**Saccharomyces cerevisiae RPE1, Ribulose-phosphate 3-epimerase [P46969]**

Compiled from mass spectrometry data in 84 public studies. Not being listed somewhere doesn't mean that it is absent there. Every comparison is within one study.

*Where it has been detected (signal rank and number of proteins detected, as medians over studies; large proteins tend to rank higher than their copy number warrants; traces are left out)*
colonies  #550 of 2500 (1 study)
meiotic cells  #730 of 2600 (1 study)
cultured cells  #810 of 3000 (78 studies, middle half 590 to 1000)

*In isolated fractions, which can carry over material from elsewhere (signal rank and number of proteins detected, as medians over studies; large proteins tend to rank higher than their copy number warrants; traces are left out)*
cultured cells, cytosol  #300 of 2600 (1 study)
cultured cells, soluble fraction  #370 of 2700 (1 study)

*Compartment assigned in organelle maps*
cytosol  yeast cells

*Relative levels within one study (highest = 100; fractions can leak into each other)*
fractions of cultured cells: 50 kDa filter retentate 100, 30 kDa filter retentate 75, 100 kDa filter retentate 43
fractions of cultured cells: cytosol 100, 3,000 g pellet 21, 6,000 g pellet 20, 12,000 g pellet 18, down to 78,000 g pellet 4

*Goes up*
46 °C for 30 min vs 25 °C, in soluble fraction of Saccharomyces cerevisiae cultures: 1.6× (n=3)
nitrogen limitation (C/N 30) vs carbon limitation, in Saccharomyces cerevisiae chemostat cultures at dilution rate 0.2 per hour: 2× (n=2)
nitrogen limitation (C/N 50) vs carbon limitation, in Saccharomyces cerevisiae chemostat cultures at dilution rate 0.2 per hour: 3× (n=2)
nitrogen limitation (C/N 115) vs carbon limitation, in Saccharomyces cerevisiae chemostat cultures at dilution rate 0.2 per hour: 3.6× (n=2)
desiccated and rehydrated soluble fraction vs total lysate, in clarified lysate of Saccharomyces cerevisiae BY4742 cells from log-phase culture: 2.8× (n=3)

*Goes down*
37 °C for 30 min then recovery at 25 °C vs 25 °C, in soluble fraction of Saccharomyces cerevisiae cultures: 1.7× (n=3)
12 °C vs 30 °C, in Saccharomyces cerevisiae bioethanol strain Ethanol Red grown in anaerobic glucose-limited chemostats: 2.8× (n=3)
37 °C for 60 min vs 25 °C, wild type, in Saccharomyces cerevisiae cells: 3.6× (n=3)
41°C for 4 h vs 25°C, in wild-type, in Saccharomyces cerevisiae BY4741 cells grown in YPD: 1.9× (n=3)
ethanol vs glucose as carbon source, wild type, in Saccharomyces cerevisiae cells: 1.7× (n=4)

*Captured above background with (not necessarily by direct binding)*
HA-PUB1 mutant N pull-down vs background control pull-down, in anti-HA pull-downs from Saccharomyces cerevisiae cell lysates: 2.7× (n=5)
Hsp78-GFP pull-down vs control pull-down, in anti-GFP pull-downs from Saccharomyces cerevisiae cells grown in galactose medium: quantified only in WT Hsp78-GFP (n=4)